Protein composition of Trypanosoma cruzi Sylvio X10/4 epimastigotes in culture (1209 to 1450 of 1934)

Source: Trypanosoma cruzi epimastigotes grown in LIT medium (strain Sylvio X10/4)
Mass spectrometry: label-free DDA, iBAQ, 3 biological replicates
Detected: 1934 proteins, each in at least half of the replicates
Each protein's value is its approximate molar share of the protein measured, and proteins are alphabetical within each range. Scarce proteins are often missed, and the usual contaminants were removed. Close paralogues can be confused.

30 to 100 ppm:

| gene | description |
| --- | --- |
| A0A0M3YBC4 | Leucine aminopeptidase |
| C3747_14g348 | MP99 |
| Gpi | Glucose-6-phosphate isomerase |
| HA2 | Plasma membrane ATPase |
| Mago | Exon junction complex core component |
| MOQ_001007 | Post-transcriptional regulator MKT1 N-terminal domain-containing protein |
| MOQ_002865 | Chaperonin HSP60, mitochondrial, putative |
| MOQ_003340 | Importin beta-1 subunit, putative |
| MOQ_003449 | CCR4-NOT transcription complex subunit 10 |
| MOQ_003686 | Proteasome subunit beta type |
| MOQ_004028 | Mitochondrial processing peptidase, beta subunit, putative |
| MOQ_004466 | Ubiquitin-activating enzyme e1, putative |
| MOQ_004787 | Clathrin light chain |
| MOQ_005083 | Chloride channel protein, putative |
| MOQ_006066 | Coatomer beta subunit, putative |
| MOQ_006369 | Isocitrate dehydrogenase |
| MOQ_006469 | Uncharacterized protein |
| MOQ_007803 | Uncharacterized protein |
| MOQ_009429 | T-complex protein 1 subunit gamma |
| Srv2 | Adenylyl cyclase-associated protein |
| Tc00.1047053427789.20 | Uncharacterized protein |
| Tc00.1047053458015.4 | Uncharacterized protein |
| Tc00.1047053503527.40 | Mannosyltransferase |
| Tc00.1047053503849.60 | NADH-dependent fumarate reductase, putative |
| Tc00.1047053504069.34 | BolA-like protein |
| Tc00.1047053504105.150 | Importin beta-1 subunit, putative |
| Tc00.1047053504113.20 | MYH7B protein, putative |
| Tc00.1047053504269.20 | GPR1/FUN34/yaaH family, putative |
| Tc00.1047053504427.64 | Uncharacterized protein |
| Tc00.1047053504827.150 | Uncharacterized protein |
| Tc00.1047053506297.300 | Eukaryotic release factor 3, putative |
| Tc00.1047053506439.9 | Myosin heavy chain, putative |
| Tc00.1047053506529.669 | DUF866 domain-containing protein |
| Tc00.1047053506559.290 | Uncharacterized protein |
| Tc00.1047053506773.90 | Amino acid permease/transporter, putative |
| Tc00.1047053506925.70 | Epsin, putative |
| Tc00.1047053506975.30 | Aminoacylase, putative |
| Tc00.1047053507019.20 | Nitrate reductase, putative |
| Tc00.1047053507049.60 | NAD(P)-dependent oxidoreductase, putative |
| Tc00.1047053507081.20 | Uncharacterized protein |
| Tc00.1047053507209.10 | Small nuclear ribonucleoprotein protein, putative |
| Tc00.1047053507389.70 | Peptidase, putative |
| Tc00.1047053507519.30 | Eukaryotic translation initiation factor 4E type 6 |
| Tc00.1047053507641.160 | Major vault protein |
| Tc00.1047053507715.10 | D-alanyl-glycyl endopeptidase-like protein, putative |
| Tc00.1047053508173.100 | Monooxygenase, putative |
| Tc00.1047053508173.160 | Thioredoxin domain-containing protein |
| Tc00.1047053508465.10 | Aminotransferase, putative |
| Tc00.1047053508533.10 | DUF7623 domain-containing protein |
| Tc00.1047053508577.60 | Uncharacterized protein |
| Tc00.1047053508781.120 | Cytochrome b5 domain-containing protein 1 |
| Tc00.1047053508995.60 | Cytochrome c oxidase assembly factor, putative |
| Tc00.1047053509069.20 | ATP binding protein-like protein, putative |
| Tc00.1047053509429.100 | PITH domain-containing protein |
| Tc00.1047053509647.13 | Uncharacterized protein |
| Tc00.1047053509683.124 | Thiamin pyrophosphokinase thiamin-binding domain-containing protein |
| Tc00.1047053509733.110 | RanBP2-type domain-containing protein |
| Tc00.1047053509733.130 | Cilia- and flagella-associated protein 36 |
| Tc00.1047053509837.10 | Uncharacterized protein |
| Tc00.1047053509879.40 | Fumarate hydratase, putative |
| Tc00.1047053510187.210 | Choline transporter-like protein |
| Tc00.1047053510187.530 | Uncharacterized protein |
| Tc00.1047053510293.30 | Eukaryotic translation initiation factor 4E type 5 |
| Tc00.1047053510357.80 | Uncharacterized protein |
| Tc00.1047053510747.34 | Uncharacterized protein |
| Tc00.1047053511249.44 | Vacuolar transporter chaperone, putative |
| Tc00.1047053511277.250 | Uncharacterized protein |
| Tc00.1047053511285.40 | Uncharacterized protein |
| Tc00.1047053511319.20 | FHA domain-containing protein |
| Tc00.1047053511367.290 | CFA20 domain-containing protein |
| Tc00.1047053511391.120 | Glutamamyl carboxypeptidase, putative |
| Tc00.1047053511573.20 | Uncharacterized protein |
| Tc00.1047053511715.30 | Survival motor neuron Tudor domain-containing protein |
| TCDM_00265 | Aspartyl aminopeptidase |
| TCDM_00291 | SAM domain-containing protein |
| TCDM_00466 | Uncharacterized protein |
| TCDM_00839 | Mitochondrial carrier protein |
| TCDM_00881 | Dynein intermediate chain |
| TCDM_01050 | Deoxyhypusine synthase |
| TCDM_01282 | Protein kinase C substrate protein |
| TCDM_01494 | Succinate dehydrogenase assembly factor 2, mitochondrial |
| TCDM_01838 | Uncharacterized protein |
| TCDM_01938 | Monooxygenase |
| TCDM_01947 | ABC transporter |
| TCDM_01953 | Ribokinase |
| TCDM_02008 | ABC transporter |
| TCDM_02042 | Ubiquitin carboxyl-terminal hydrolase |
| TCDM_02049 | Electron transfer flavoprotein |
| TCDM_02094 | UV excision repair RAD23-like protein |
| TCDM_02318 | Glycogen synthase kinase-3 alpha |
| TCDM_02351 | Peroxisomal enoyl-coa hydratase |
| TCDM_02519 | Uncharacterized protein |
| TCDM_02588 | Uncharacterized protein |
| TCDM_02875 | RNA-editing substrate-binding complex 6 protein domain-containing protein |
| TCDM_02937 | Selenophosphate synthetase |
| TCDM_03300 | RNA-binding protein |
| TCDM_03311 | MIF4G domain-containing protein |
| TCDM_03646 | Vacuolar ATP synthase subunit d |
| TCDM_04288 | EF-hand domain-containing protein |
| TCDM_04320 | Uncharacterized protein |
| TCDM_04343 | Uncharacterized protein |
| TCDM_04704 | Aminotransferase class IV |
| TCDM_05004 | Flagellar attachment zone protein 1 conserved domain-containing protein |
| TCDM_05161 | Macro domain-containing protein |
| TCDM_05173 | Otubain |
| TCDM_05730 | Paraflagellar rod component |
| TCDM_05816 | DNA repair helicase and transcription factor protein |
| TCDM_05990 | Protein disulfide isomerase |
| TCDM_06118 | RNA-editing substrate-binding complex 5 protein domain-containing protein |
| TCDM_06209 | Fatty acyl CoA synthetase 2 |
| TCDM_06270 | Leucine-rich repeat protein |
| TCDM_06461 | Protein phosphatase 2C |
| TCDM_07005 | Uncharacterized protein |
| TCDM_07253 | Transketolase |
| TCDM_07264 | Major vault protein |
| TCDM_07271 | Serine/threonine-protein phosphatase |
| TCDM_07495 | Uncharacterized protein |
| TCDM_07535 | Uncharacterized protein |
| TCDM_07659 | Isocitrate dehydrogenase |
| TCDM_08166 | ABC transporter |
| TCDM_08188 | Paraflagellar rod protein |
| TCDM_08446 | Protein disulfide isomerase |
| TCDM_08573 | Inositol-1-monophosphatase |
| TCDM_08611 | Haloacid dehalogenase hydrolase |
| TCDM_08953 | Mitochondrial DNA primase |
| TCDM_09036 | YbaK/aminoacyl-tRNA synthetase-associated domain-containing protein |
| TCDM_09288 | Uncharacterized protein |
| TCDM_09445 | Serine/threonine protein phosphatase type 5 |
| TCDM_09870 | Uncharacterized protein |
| TCDM_10708 | CCR4-NOT transcription complex subunit 11 |
| TCDM_11424 | C2 domain-containing protein |
| TCDM_11676 | Glucose-6-phosphate dehydrogenase |
| TCDM_11911 | Retrotransposon hot spot (RHS) protein |
| TCDM_13059 | Retrotransposon hot spot (RHS) protein |
| TCDM_14007 | DUF6787 domain-containing protein |
| TOP2 | DNA topoisomerase 2 |

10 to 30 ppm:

| gene | description |
| --- | --- |
| cha | Chagasin |
| MOQ_000520 | 3-methylcrotonoyl-CoA carboxylase beta subunit, putative |
| MOQ_002087 | Calmodulin, putative |
| MOQ_007837 | Protein phosphatase 2C, putative |
| MOQ_007873 | Thioredoxin-like fold domain-containing protein |
| MOQ_008920 | Trans-sialidase, putative |
| MOQ_009489 | Flagellum attachment zone protein 3 |
| Q4CZQ6 | Uncharacterized protein |
| Tc00.1047053411427.30 | Uncharacterized protein |
| Tc00.1047053503483.9 | Retrotransposon hot spot (RHS) protein, putative |
| Tc00.1047053503811.60 | Elongation factor Ts 1, mitochondrial |
| Tc00.1047053503837.10 | Nodulin-like domain-containing protein |
| Tc00.1047053504003.60 | T-complex protein 1 subunit gamma |
| Tc00.1047053504147.160 | ADP-ribosylation factor-like protein, putative |
| Tc00.1047053504147.80 | Mitochondrial intermediate peptidase, putative |
| Tc00.1047053504153.240 | EF-hand domain-containing protein |
| Tc00.1047053504175.20 | Vta1/callose synthase N-terminal domain-containing protein |
| Tc00.1047053504209.10 | Uncharacterized protein |
| Tc00.1047053505163.80 | Oligosaccharyl transferase subunit, putative |
| Tc00.1047053506443.150 | Retrotransposon hot spot (RHS) protein, putative |
| Tc00.1047053506457.30 | Hypoxanthine-guanine phosphoribosyltransferase, putative |
| Tc00.1047053506511.20 | Uncharacterized protein |
| Tc00.1047053506585.70 | Cytochrome P450 reductase C |
| Tc00.1047053506679.130 | Uncharacterized protein |
| Tc00.1047053506721.30 | Calpain-like cysteine peptidase, putative |
| Tc00.1047053506789.160 | Uncharacterized protein |
| Tc00.1047053506791.50 | DUF4139 domain-containing protein |
| Tc00.1047053506795.44 | Multifunctional fusion protein |
| Tc00.1047053506825.170 | Lanosterol synthase, putative |
| Tc00.1047053506825.190 | Uncharacterized protein |
| Tc00.1047053507213.10 | AAA+ ATPase domain-containing protein |
| Tc00.1047053507501.10 | Retrotransposon hot spot (RHS) protein, putative |
| Tc00.1047053507511.40 | G5-interacting protein |
| Tc00.1047053507657.10 | Glutamamyl carboxypeptidase, putative |
| Tc00.1047053507689.30 | Glutamamyl carboxypeptidase, putative |
| Tc00.1047053507711.200 | Uncharacterized protein |
| Tc00.1047053508027.129 | Hydroxymethylglutaryl-CoA lyase, putative |
| Tc00.1047053508153.164 | Template-activating factor I |
| Tc00.1047053508209.39 | RRM domain-containing protein |
| Tc00.1047053508355.150 | Proteasome regulatory non-ATPase subunit 3, putative |
| Tc00.1047053508355.290 | Uncharacterized protein |
| Tc00.1047053508387.60 | Uncharacterized protein |
| Tc00.1047053508479.216 | Uncharacterized protein |
| Tc00.1047053508533.40 | Ecotin-like protein 2 |
| Tc00.1047053508741.229 | Mitochondrial outer membrane protein porin |
| Tc00.1047053508817.40 | VPS37 C-terminal domain-containing protein |
| Tc00.1047053508851.100 | Peptidyl-prolyl cis-trans isomerase |
| Tc00.1047053508919.80 | Uncharacterized protein |
| Tc00.1047053509063.10 | Uncharacterized protein |
| Tc00.1047053509103.10 | Pre-mRNA-processing factor 19 |
| Tc00.1047053509631.140 | Flagellar attachment zone protein 1 |
| Tc00.1047053509895.10 | Mitochondrial RNA binding complex 1 subunit |
| Tc00.1047053510347.50 | J domain-containing protein |
| Tc00.1047053510603.60 | Protein tyrosine phosphatase-like protein, putative |
| Tc00.1047053510661.60 | Glycerol kinase, glycosomal, putative |
| Tc00.1047053510737.60 | CFAP410 C-terminal domain-containing protein |
| Tc00.1047053510911.30 | Ras-related rab-4, putative |
| Tc00.1047053511143.12 | TRAF3-interacting protein 1 |
| Tc00.1047053511145.60 | ATP synthase F1 subunit gamma protein, putative |
| Tc00.1047053511283.220 | Histone chaperone RTT106/FACT complex subunit SPT16-like middle domain-containing protein |
| Tc00.1047053511729.50 | Uncharacterized protein |
| Tc00.1047053511825.220 | Alanine--tRNA ligase |
| Tc00.1047053511865.60 | Fe2OG dioxygenase domain-containing protein |
| TCDM_00153 | Dihydroxyacetone kinase |
| TCDM_00468 | Uncharacterized protein |
| TCDM_00502 | Protein kinase |
| TCDM_00515 | Sarcoplasmic reticulum glycoprotein |
| TCDM_00589 | NGG1 interacting factor 3 |
| TCDM_00776 | EamA domain-containing protein |
| TCDM_01500 | Ubiquitin fusion degradation protein 2 |
| TCDM_01508 | DUF4139 domain-containing protein |
| TCDM_01574 | Nucleoporin |
| TCDM_02024 | SUI1 domain-containing protein |
| TCDM_02151 | Chaperonin HSP60/CNP60 |
| TCDM_02343 | Aconitate hydratase |
| TCDM_02425 | 1,2-Dihydroxy-3-keto-5-methylthiopentene dioxygenase |
| TCDM_02435 | Coatomer subunit alpha |
| TCDM_02894 | Uncharacterized protein |
| TCDM_03323 | Cilia- and flagella-associated protein 45 |
| TCDM_03350 | Phosphoinositide-binding protein |
| TCDM_03427 | Casein kinase II |
| TCDM_03880 | Uncharacterized protein |
| TCDM_04007 | Protein phosphatase |
| TCDM_04024 | Malate dehydrogenase |
| TCDM_04050 | Deoxyhypusine synthase |
| TCDM_04956 | Intraflagellar transport protein 57 |
| TCDM_05299 | RING-type domain-containing protein |
| TCDM_06263 | Alkyl-dihydroxyacetone phosphate synthase |
| TCDM_06301 | Phosphatase 2C |
| TCDM_06634 | Dynein heavy chain |
| TCDM_06747 | Uncharacterized protein |
| TCDM_07483 | RNA-editing substrate-binding complex 6 protein domain-containing protein |
| TCDM_08673 | Leucyl-tRNA synthetase |
| TCDM_08966 | Kinesin-like protein |
| TCDM_09017 | Cell division protein kinase 2,cdc2-related protein kinase 1 |
| TCDM_09327 | Mitogen-activated protein kinase |
| TCDM_09340 | Kinetoplast polyadenylation/uridylation factor 1 |
| TCDM_09818 | Fe2OG dioxygenase domain-containing protein |
| TCDM_09940 | Delta-1-pyrroline-5-carboxylate dehydrogenase |
| TCDM_10230 | Retrotransposon hot spot (RHS) protein |
| TCDM_10332 | MGT2 magnesium transporter |
| TCDM_10989 | Hexosyltransferase |
| TCDM_11412 | Retrotransposon hot spot (RHS) protein |
| TCDM_11609 | Small GTP-binding protein Rab18 |
| TCDM_12400 | Retrotransposon hot spot (RHS) protein |
| TCDM_12557 | N-acetyltransferase domain-containing protein |